== Arabidopsis thaliana At1g23460 (Pectin lyase-like superfamily protein) [AT1G23460] ==

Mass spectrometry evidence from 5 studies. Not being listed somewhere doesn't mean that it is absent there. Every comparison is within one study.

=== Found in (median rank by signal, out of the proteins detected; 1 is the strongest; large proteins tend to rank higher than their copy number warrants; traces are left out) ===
- leaf  rank 2300 of 4300 (1 study)
- seedling  rank 4000 of 6800 (1 study)
- whole plant  rank 5700 of 10000 (1 study)

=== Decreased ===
- Arabidopsis thaliana plants | nitrogen starvation vs control with nitrogen, in atg5 knockout | 1.8× (n=4)

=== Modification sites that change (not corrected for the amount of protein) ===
- K163 ubiquitination (K-ε-GG) (AT1G23460): 10-day-old Arabidopsis thaliana seedlings | dexamethasone (10 µM, 6 h, VND7 induction) vs mock, in VND7-VP16-GR line | quantified only in VND7 DEX (n=4)
- K321 ubiquitination (K-ε-GG) (AT1G23460): 10-day-old Arabidopsis thaliana seedlings | dexamethasone (10 µM, 6 h, VND7 induction) vs mock, in VND7-VP16-GR line | quantified only in VND7 DEX (n=4)
- K382 ubiquitination (K-ε-GG) (AT1G23460): 10-day-old Arabidopsis thaliana seedlings | dexamethasone (10 µM, 6 h, VND7 induction) vs mock, in VND7-VP16-GR line | quantified only in VND7 DEX (n=4)
- K98 ubiquitination (K-ε-GG) (AT1G23460): 10-day-old Arabidopsis thaliana seedlings | dexamethasone (10 µM, 6 h, VND7 induction) vs mock, in VND7-VP16-GR line | quantified only in VND7 DEX (n=4)